## 60S ribosome subunit biogenesis protein NOP8 (NOP8) in Saccharomyces cerevisiae

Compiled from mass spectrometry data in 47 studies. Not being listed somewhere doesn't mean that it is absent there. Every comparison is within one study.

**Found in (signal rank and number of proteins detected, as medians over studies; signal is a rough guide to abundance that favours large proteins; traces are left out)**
  cultured cells [no. 1800 of 3700 (39 studies, middle half 1500 to 2200)]

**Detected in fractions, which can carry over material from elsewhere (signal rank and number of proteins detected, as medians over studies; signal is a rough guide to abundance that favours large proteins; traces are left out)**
  cultured cells, chromatin [no. 690 of 4300 (2 studies, 550 to 820)]
  cultured cells, insoluble fraction [no. 560 of 2800 (1 study)]
  cultured cells, nucleus [no. 910 of 3400 (1 study)]

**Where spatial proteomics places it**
  nucleus [yeast cells]

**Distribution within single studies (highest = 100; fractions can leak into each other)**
  fractions of cultured cells: ER membranes, Rtn1 immunoisolation 100, carbonate-washed membranes 45, crude membranes 39, whole 20
  fractions of cultured cells: 24,000 g pellet 100, 78,000 g pellet 95, 12,000 g pellet 75, 6,000 g pellet 55, down to cytosol 24

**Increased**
  2 h recovery vs YPE growth, wild type [Saccharomyces cerevisiae cells]: 1.6× (n=3)

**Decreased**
  tunicamycin (4 h) vs untreated [wild-type Saccharomyces cerevisiae cells grown in SCD medium]: 2.1× (n=4)
  tunicamycin (4 h) vs untreated, in rpn4 deletion cells [wild-type Saccharomyces cerevisiae cells grown in SCD medium]: 1.5× (n=4)
  46 °C for 30 min vs 25 °C [soluble fraction of Saccharomyces cerevisiae cultures]: quantified only in 25 °C (n=3)
  Zeocin vs untreated, in wild-type cells [chromatin fraction of alpha-factor G1-arrested Saccharomyces cerevisiae cells]: 1.9× (n=3)
  42 °C for 60 min vs 25 °C, Hsf1-depleted Msn2/4-deleted cells [Saccharomyces cerevisiae cells]: 2.1× (n=3)
  desiccated and rehydrated soluble fraction vs total lysate [clarified lysate of Saccharomyces cerevisiae BY4742 cells from log-phase culture]: 2.3× (n=3)

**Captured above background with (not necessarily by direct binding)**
  eGFP-Atg8 pull-down (Ede1 AIM mutant) vs untagged control [anti-GFP pull-downs from rapamycin-treated Saccharomyces cerevisiae cells]: 2.1× (n=4)

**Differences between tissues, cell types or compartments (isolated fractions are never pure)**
  pellet vs supernatant fraction, unstressed [high-speed sedimentation fractions of cross-linked lysate of Saccharomyces cerevisiae cells expressing Myc-tagged Tpk3]: quantified only in pellet unstressed (n=3)
  Elo3-isolated ER membranes vs whole cell lysate [Saccharomyces cerevisiae cells expressing Elo3 bait grown in SCD complete medium]: 2.4× higher (n=3)
  Rtn1-isolated ER membranes vs whole cell lysate [Saccharomyces cerevisiae cells expressing Rtn1 bait grown in SCD complete medium]: 2.3× higher (n=3)

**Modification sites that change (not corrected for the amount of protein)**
  S234 phosphorylation (Q08287): starvation vs exponential growth [Saccharomyces cerevisiae BY4741 cells]: 6.1× lower (n=2)
  S239 phosphorylation (Q08287): starvation vs exponential growth [Saccharomyces cerevisiae BY4741 cells]: 4.2× lower (n=2)
  S268 phosphorylation (Q08287): starvation vs exponential growth [Saccharomyces cerevisiae BY4741 cells]: 2.4× lower (n=2)
  S306 phosphorylation (Q08287): rapamycin for 1 h vs untreated, in npr1 deletion cells [Saccharomyces cerevisiae cells grown in synthetic dextrose complete medium]: 2.2× higher (n=3)
  S306 phosphorylation (Q08287): 8 days of starvation vs exponential growth, both untreated [Saccharomyces cerevisiae cells grown in SD medium]: quantified only in day 8 untreated (n=3)
  S370 phosphorylation (Q08287): 8 days of starvation vs exponential growth, both untreated [Saccharomyces cerevisiae cells grown in SD medium]: 2.2× lower (n=3)
  S370 phosphorylation (Q08287): starvation vs exponential growth [Saccharomyces cerevisiae BY4741 cells]: 3.3× lower (n=2)
  S390 phosphorylation (Q08287): rapamycin for 1 h vs untreated, in npr1 deletion cells [Saccharomyces cerevisiae cells grown in synthetic dextrose complete medium]: 1.6× lower (n=3)